## Caffeoylputrescine

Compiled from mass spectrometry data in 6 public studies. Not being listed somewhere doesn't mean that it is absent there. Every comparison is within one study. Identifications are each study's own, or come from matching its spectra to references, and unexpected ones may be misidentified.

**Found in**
plant tissue (Bassia scoparia) [1 study]
plant tissue (Erythrina variegata) [1 study]
stool (Homo sapiens) [1 study]
plant tissue (Lycium chinense) [1 study]
leaf (Nicotiana benthamiana) [1 study]
plant tissue (Ormosia hosiei) [1 study]
plant tissue (Selaginella moellendorffii) [1 study]
herbarium specimen (Solanum caavurana) [1 study]
herbarium specimen (Solanum cladotrichum) [1 study]
fruit core (Solanum lycopersicum) [1 study]
fruit endocarp (Solanum lycopersicum) [1 study]
leaf (Solanum lycopersicum) [1 study]
fruit locular tissue (Solanum lycopersicum) [1 study]
fruit mesocarp (Solanum lycopersicum) [1 study]
fruit placenta (Solanum lycopersicum) [1 study]
root (Solanum lycopersicum) [1 study]
seed (Solanum lycopersicum) [1 study]
seedling (Solanum lycopersicum) [1 study]
fruit skin (Solanum lycopersicum) [1 study]
stem (Solanum lycopersicum) [1 study]
herbarium specimen (Solanum pseudoquina) [1 study]
tuber skin (Solanum tuberosum with Colletotrichum coccodes) [1 study]